# LYAR Cell growth-regulating nucleolar protein in Homo sapiens [Q9NX58] (entries 1 to 255 of 767)

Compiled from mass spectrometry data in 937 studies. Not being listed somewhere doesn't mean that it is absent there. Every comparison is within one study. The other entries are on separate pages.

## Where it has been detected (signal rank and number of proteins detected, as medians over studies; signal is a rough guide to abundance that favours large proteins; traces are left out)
- cultured breast cell line  #190 of 6900 (1 study)
- HMy2.C1R cells  #460 of 7700 (1 study)
- NALM-6 cells  #490 of 8100 (1 study)
- HK-2 cells (Homo sapiens with Severe acute respiratory syndrome coronavirus 2)  #360 of 4300 (1 study)
- mammary xenograft tumor (Homo sapiens with Mus musculus)  #500 of 8100 (1 study)
- SU.86.86 cells  #520 of 7900 (1 study)
- giant cell tumor of bone cells  #520 of 7000 (1 study)
- RC-K8 cells  #580 of 7800 (1 study)
- UT-7 cells  #510 of 5900 (1 study)
- U1 cells (Homo sapiens with Human immunodeficiency virus 1)  #540 of 6400 (1 study)
- 1BR3-hTERT cells  #580 of 7400 (1 study)
- SET-2 cells  #530 of 5900 (1 study)
- MEL202 R625G-DEG cells  #630 of 7900 (1 study)
- SUIT-2.028 cells  #310 of 1700 (1 study)
- NCI-H929 cells  #700 of 8500 (1 study)
- KM12L4a cells  #600 of 5600 (1 study)
- JJN-3 cells  #740 of 8400 (1 study)
- U937 cells  #610 of 5400 (6 studies, 460 to 1500)
- osteosarcoma cells  #710 of 7100 (1 study)
- HT-1080 cells  #600 of 5000 (5 studies, 440 to 860)
- SKM-1 cells  #660 of 6000 (1 study)
- H1688 cells  #400 of 2200 (1 study)
- EOL-1 cells  #670 of 5900 (1 study)
- glioblastoma cells  #750 of 7200 (3 studies, 460 to 5900)
- KYSE-270 cells  #810 of 8300 (1 study)
- 293T cells (Homo sapiens with Severe acute respiratory syndrome coronavirus 2)  #780 of 7600 (1 study)
- MDA-MB-435 cells  #400 of 2000 (1 study)
- N/TERT-1 keratinocytes  #750 of 6900 (1 study)
- TIG-3 cells  #760 of 6700 (1 study)
- RD cells (Homo sapiens with Enterovirus A71)  #480 of 2600 (1 study)
- LS180 cells  #990 of 11000 (1 study)
- RKO cells  #690 of 5200 (9 studies, middle half 580 to 950)
- OMM2.3 cells  #550 of 3300 (1 study)
- lymphoma cell lines  #920 of 9100 (1 study)
- PLB-985 cells  #740 of 5900 (1 study)
- KM12 cells  #720 of 5500 (2 studies, 550 to 890)
- Panc 10.05 cells  #730 of 5500 (1 study)
- KBM-7 cells  #860 of 7500 (1 study)
- HaCaT cells (Homo sapiens with Human alphaherpesvirus 1)  #760 of 5800 (1 study)
- Huh7 cells (Homo sapiens with Severe acute respiratory syndrome coronavirus 2)  #760 of 5900 (2 studies, 540 to 980)
- SW620 cells  #840 of 6700 (4 studies, 610 to 950)
- Huh7 cells (Homo sapiens with MERS coronavirus)  #860 of 6900 (1 study)
- intermediate monocytes  #670 of 4100 (1 study)
- GP2d cells  #820 of 6200 (1 study)
- MM6 cells  #810 of 5900 (1 study)
- T2 cells  #730 of 4700 (1 study)
- PL-21 cells  #810 of 5700 (1 study)
- LM2 cells  #920 of 7400 (1 study)
- A375R cells  #810 of 5600 (1 study)
- HEL92.1.7 cells  #840 of 5800 (1 study)
- T-ALL cells  #760 of 4800 (2 studies, 420 to 1100)
- PC-3 and PC-3M cells  #570 of 2600 (1 study)
- embryoid bodies  #960 of 7200 (1 study)
- MIA PaCa-2 cells  #880 of 6100 (9 studies, middle half 780 to 1300)
- naive pluripotent stem cells  #740 of 4300 (1 study)
- Kasumi-1 cells  #760 of 4500 (3 studies, 410 to 840)
- testis  #860 of 5700 (1 study)
- HCT116 cells  #830 of 5300 (33 studies, middle half 740 to 1000)
- PSN1 cells  #1100 of 8900 (1 study)
- cultured cancer cells  #1000 of 8300 (1 study)
- K562 cells  #890 of 6000 (22 studies, middle half 610 to 1200)
- H460 cells  #800 of 4800 (2 studies, 400 to 1200)
- prostate tumor orthograft (Homo sapiens with Mus musculus)  #630 of 3000 (1 study)
- OCI-AML2 cells  #850 of 5200 (2 studies, 700 to 1000)
- SF188 cells  #620 of 2800 (1 study)
- trophectoderm-like cells  #1100 of 8600 (1 study)
- prostate cancer cells  #1000 of 7100 (3 studies, 330 to 2000)
- AMO-1 cells  #760 of 3900 (2 studies, 680 to 830)
- Mono-Mac-6 cells  #930 of 6000 (1 study)
- H1299 cells  #930 of 5900 (2 studies, 790 to 1100)
- OCI-AML5 cells  #930 of 5900 (1 study)
- A375 cells  #930 of 5900 (14 studies, middle half 650 to 1300)
- SIG-M5 cells  #930 of 5800 (1 study)
- OVCAR-8 cells  #970 of 6300 (2 studies, 600 to 1300)
- HSC-6 cells  #700 of 3200 (1 study)
- LNCaP AI cells  #1000 of 6700 (1 study)
- KG-1a cells  #970 of 6000 (1 study)
- MCF7 and T47D cells  #1100 of 7400 (1 study)
- colon cancer cells  #1000 of 6100 (1 study)
- 293T cells  #940 of 5400 (2 studies, 800 to 1100)
- H1944 cells  #660 of 2700 (1 study)
- tumor pericytes  #960 of 5600 (1 study)
- stem cell-derived cerebral organoids  #960 of 5600 (1 study)
- Huh7 cells (Homo sapiens with SARS coronavirus)  #1000 of 6500 (1 study)
- T-REx-293 cells  #1100 of 7100 (2 studies, 980 to 1200)
- gastric cancer cell lines  #1100 of 7500 (1 study)
- HEK293T cells (Homo sapiens with Severe acute respiratory syndrome coronavirus 2)  #950 of 5200 (1 study)
- H1975 cells  #720 of 3000 (1 study)
- BLM cells  #1200 of 7700 (1 study)
- JeKo-1 cells  #980 of 5500 (1 study)
- SK-MEL-147 cells  #1200 of 8000 (1 study)
- HLE-B3 cells  #910 of 4600 (1 study)
- SQ20B cells  #770 of 3200 (1 study)
- SeAx cells  #800 of 3500 (1 study)
- Patu-T cells  #720 of 2800 (1 study)
- NB4 cells  #960 of 4900 (2 studies, 530 to 1400)
- OCI cells  #740 of 2900 (1 study)
- HFFF2 cells (Homo sapiens with Human betaherpesvirus 5)  #1100 of 6800 (1 study)
- iPSC-derived cardiomyocyte differentiation culture  #920 of 4400 (1 study)
- HepAD38 cells  #920 of 4400 (1 study)
- SK-N-BE(2) cells  #1100 of 6600 (2 studies, 990 to 1300)
- mesenchymal stem cells  #1200 of 6900 (2 studies, 740 to 1600)
- GSC456 glioblastoma stem cells  #1200 of 7000 (1 study)
- MV4-11 cells  #1100 of 6300 (6 studies, 910 to 2300)
- Jurkat cells  #1100 of 5600 (19 studies, middle half 810 to 1500)
- HAP1 cells  #1200 of 7000 (12 studies, middle half 840 to 1500)
- ME-1 cells  #1100 of 5800 (1 study)
- T cells  #940 of 4400 (5 studies, 440 to 2600)
- OCI-AML3 cells  #930 of 4300 (3 studies, 660 to 1000)
- JSQ-3 cells  #810 of 3300 (1 study)
- pericytes (Homo sapiens with Human immunodeficiency virus 1 with Severe acute respiratory syndrome coronavirus 2)  #1200 of 6500 (1 study)
- CHME3 cells  #890 of 3800 (1 study)
- SNU-C5 cells (Homo sapiens with Escherichia coli)  #1400 of 9100 (1 study)
- pericytes (Homo sapiens with Severe acute respiratory syndrome coronavirus 2)  #1200 of 6500 (1 study)
- ML-2 cells  #1100 of 5800 (1 study)
- SCaBER cells  #1100 of 5400 (1 study)
- OV231 cells  #1300 of 7200 (1 study)
- KM12C cells  #1200 of 6800 (1 study)
- KMS-34 cells  #1000 of 4700 (1 study)
- SCC13 cells  #990 of 4400 (1 study)
- SW1990 cells  #1300 of 7000 (1 study)
- CD34+ hematopoietic stem/progenitor cells  #1300 of 7000 (1 study)
- OKF6/TERT1 cells  #970 of 4100 (1 study)
- luminal progenitor cells  #1200 of 5800 (1 study)
- HFFF-TERT fibroblasts (Homo sapiens with Human betaherpesvirus 5)  #1300 of 7000 (2 studies, 1100 to 1500)
- AML cells  #1200 of 5800 (4 studies, 460 to 2300)
- MOLM-13 cells  #1100 of 4800 (4 studies, 960 to 1800)
- ERα-CALUX cells  #1000 of 4700 (1 study)
- HL-60 cells  #1000 of 4600 (6 studies, 670 to 1400)
- SNU-C5 cells  #1400 of 8000 (1 study)
- SW480 and SW620 cells  #940 of 3700 (1 study)
- ovarian clear cell carcinoma cells  #1200 of 6100 (1 study)
- Huh7 cells  #1300 of 7200 (11 studies, middle half 970 to 1800)
- breast cell lines  #750 of 2300 (1 study)
- KM12SM cells  #1300 of 6700 (1 study)
- embryonic stem cells  #1300 of 7100 (6 studies, 650 to 1500)
- Ramos cells  #1000 of 4500 (5 studies, 520 to 1600)
- cancer cell lines  #1300 of 6900 (2 studies)
- NT2-D1 cells  #1100 of 4800 (1 study)
- WM239A cells  #1300 of 7200 (1 study)
- CuFi-5 cells  #960 of 3700 (1 study)
- MUTZ-3 cells  #1000 of 4200 (1 study)
- HBEC3-KT cells  #1100 of 4600 (1 study)
- induced pluripotent stem cells  #1400 of 7300 (18 studies, middle half 860 to 1700)
- OV81.2 cells  #1400 of 7200 (1 study)
- P12-ICHIKAWA cells  #930 of 3300 (1 study)
- MDA-MB-231 cells  #1100 of 4300 (36 studies, middle half 800 to 1300)
- AC16 cells (Homo sapiens with Severe acute respiratory syndrome coronavirus 2)  #1100 of 4400 (1 study)
- HEK293T cells  #1200 of 5300 (45 studies, middle half 910 to 1700)
- RPMI-8226 cells  #1100 of 4900 (3 studies, 700 to 1400)
- NCI-H1568 cells  #1400 of 7200 (1 study)
- U-87 MG cells  #1400 of 7400 (3 studies, 990 to 1700)
- 1321N1 cells  #1700 of 11000 (1 study)
- PEO1 cells  #1300 of 6300 (1 study)
- LPS141 cells  #1300 of 6600 (1 study)
- iPSC-derived neuronal cells  #1500 of 7600 (1 study)
- LS174T cells  #1100 of 4700 (2 studies, 980 to 1300)
- HEL cells  #1200 of 5500 (1 study)
- HaCaT cells  #1400 of 7100 (4 studies, 730 to 2600)
- NCI-H23 cells  #1200 of 5400 (2 studies, 980 to 1500)
- SK-N-BE(2) cells (Homo sapiens with Human alphaherpesvirus 3)  #1300 of 5600 (1 study)
- MD55A3 cells  #1500 of 7700 (1 study)
- LOUCY cells  #1000 of 3600 (1 study)
- MCF10A cells  #1300 of 6000 (8 studies, middle half 980 to 1500)
- HEK293A cells  #1100 of 4400 (1 study)
- HPAC cells  #1300 of 6100 (1 study)
- HT-29 cells  #1400 of 7100 (6 studies, 420 to 3800)
- THP-1 macrophages (Homo sapiens with Vaccinia virus)  #1400 of 7200 (1 study)
- SW480 cells  #1400 of 6900 (7 studies, 600 to 2200)
- HEK293 cells  #1300 of 6000 (44 studies, middle half 940 to 1500)
- BT-20 cells  #1500 of 8100 (1 study)
- SK-N-SH cells (Homo sapiens with Severe acute respiratory syndrome coronavirus 2)  #1200 of 4600 (1 study)
- MDA-MB-436 cells  #700 of 1600 (1 study)
- CCRF-CEM cells  #1100 of 3600 (1 study)
- Huh7 xenograft tumor (Homo sapiens with Mus musculus)  #1200 of 4400 (1 study)
- SK-MEL-28 cells  #1500 of 7000 (2 studies, 1400 to 1500)
- Expi293F cells  #1000 of 3400 (1 study)
- acute myeloid leukemia cells  #1200 of 4300 (1 study)
- MEG-01 cells  #1500 of 7300 (2 studies, 1400 to 1700)
- blastocyst  #1300 of 5800 (1 study)
- iPS cells  #1000 of 3400 (5 studies, 960 to 1900)
- HPNE cells  #1200 of 4900 (1 study)
- fibroblasts (Homo sapiens with human cytomegalovirus)  #1400 of 6600 (1 study)
- SD-1 cells  #1400 of 5700 (1 study)
- A549-ACE2 cells  #1300 of 5700 (3 studies, 770 to 1500)
- leukemic stem/progenitor cells  #1600 of 7800 (1 study)
- HepG2 cells  #1400 of 6000 (20 studies, middle half 1000 to 1800)
- A431 cells  #1600 of 7900 (3 studies, 1300 to 2400)
- mobilized peripheral blood CD34+ cells  #1600 of 8300 (1 study)
- iPSC-derived retinal pigment epithelium  #1600 of 7600 (1 study)
- MM.1S cells  #1400 of 5600 (8 studies, middle half 1300 to 2100)
- 3D bone model  #1100 of 3300 (1 study)
- KG-1 cells  #1400 of 6000 (1 study)
- A673 cells  #1400 of 5900 (2 studies, 1400 to 1500)
- THP-1 cells  #1300 of 5000 (16 studies, middle half 1000 to 1800)
- pericytes  #1500 of 6500 (1 study)
- N/TERT keratinocytes  #1300 of 4700 (1 study)
- LUHMES cells  #1300 of 4700 (2 studies, 810 to 1800)
- iPSC-derived cardiac cells  #1600 of 6800 (1 study)
- H4 cells  #1400 of 5100 (1 study)
- imBMEP-A cells  #1100 of 3500 (1 study)
- bone marrow mesenchymal stem cells  #1600 of 7100 (1 study)
- HCCLM3 cells  #1500 of 5800 (1 study)
- A549-ACE2 cells (Homo sapiens with Severe acute respiratory syndrome-related coronavirus)  #1500 of 5700 (1 study)
- OCI-Ly1 cells  #1700 of 7900 (1 study)
- A549 cells (Homo sapiens with Simian adenovirus Y25 with Severe acute respiratory syndrome coronavirus 2)  #1600 of 6400 (1 study)
- fibroblasts (Homo sapiens with Murine respirovirus)  #1700 of 7300 (1 study)
- SK-MEL-2 cells  #1600 of 6600 (1 study)
- 143B cells  #1300 of 4500 (1 study)
- telencephalic organoids  #1500 of 5900 (1 study)
- lymphoblastoid cells  #1200 of 3600 (2 studies)
- MelJuSo cells  #1400 of 5000 (2 studies, 680 to 2200)
- Capan-2 cells  #1400 of 4900 (1 study)
- DAOY cells  #1500 of 5900 (2 studies, 1100 to 2000)
- HUVEC-CS cells  #1600 of 5900 (1 study)
- Caki-1 cells  #1200 of 3400 (1 study)
- iPSC-derived cardiomyocytes  #1600 of 6200 (5 studies, 1000 to 4300)
- bladder cancer cell lines  #1400 of 4900 (1 study)
- DLD-1 cells  #1200 of 3800 (9 studies, middle half 980 to 2200)
- GAMG cells  #1700 of 7000 (2 studies, 960 to 2400)
- AC16 cells  #1600 of 6500 (2 studies, 1600 to 1700)
- HPAF-II cells  #1400 of 4900 (1 study)
- OVCAR-3 cells  #1900 of 8700 (2 studies, 1300 to 2400)
- OECM-1 cells  #1700 of 6700 (1 study)
- NCI-H1975 cells  #1500 of 5500 (2 studies, 1200 to 1800)
- A549-ACE2 cells (Homo sapiens with Severe acute respiratory syndrome coronavirus 2)  #1500 of 5700 (3 studies, 790 to 1500)
- Caco-2 cells (Homo sapiens with Severe acute respiratory syndrome coronavirus 2)  #1400 of 5100 (4 studies, 1100 to 1800)
- HPB-ALL cells  #1200 of 3200 (1 study)
- iPSC-derived endothelial cells  #1700 of 6700 (1 study)
- memory T cells  #1500 of 5500 (1 study)
- UM-UC-3 cells  #1500 of 5200 (1 study)
- AML blasts  #1600 of 5800 (2 studies, 1300 to 1800)
- Calu-3 cells  #1800 of 7400 (2 studies, 1500 to 2000)
- 22Rv1 cells  #1500 of 5200 (7 studies, 760 to 3600)
- peripheral blood leukemia cells  #1600 of 5600 (3 studies, 1400 to 2300)
- pluripotent stem cells  #1600 of 5600 (1 study)
- KCNR cells  #1900 of 8700 (1 study)
- Ewing sarcoma xenograft tumors (Homo sapiens with Mus musculus)  #1600 of 5600 (1 study)
- MNT-1 cells  #1600 of 5800 (2 studies, 730 to 2400)
- SUP-T1 cells  #1100 of 2700 (2 studies, 900 to 1300)
- peripheral blood AML blasts  #1600 of 5500 (1 study)
- MOLT-16 cells  #1200 of 3400 (1 study)
- Panc-1 cells  #1700 of 6600 (5 studies, 1100 to 2400)
- MDA-MB-231-LM2 cells  #1600 of 5600 (1 study)
- EGI-1 cells  #1600 of 5800 (1 study)
- PNT1A cells  #1500 of 5300 (1 study)
- pancreatic cancer cells  #1700 of 6300 (3 studies, 1100 to 1700)
- T24 cells  #1600 of 5700 (3 studies, 1000 to 3200)
- low-grade serous ovarian carcinoma cell lines  #1600 of 5500 (1 study)
- Caki-2 cells  #1200 of 3300 (1 study)
- lentoid bodies  #2000 of 8700 (1 study)
- Calu-3 cells (Homo sapiens with Severe acute respiratory syndrome coronavirus 2)  #1900 of 7400 (3 studies, 1800 to 2100)
- TEX cells  #1800 of 6800 (1 study)
- HD-MB03 cells  #1400 of 4300 (2 studies, 900 to 1900)
- metastatic pancreatic ductal adenocarcinoma tumor  #1800 of 7000 (1 study)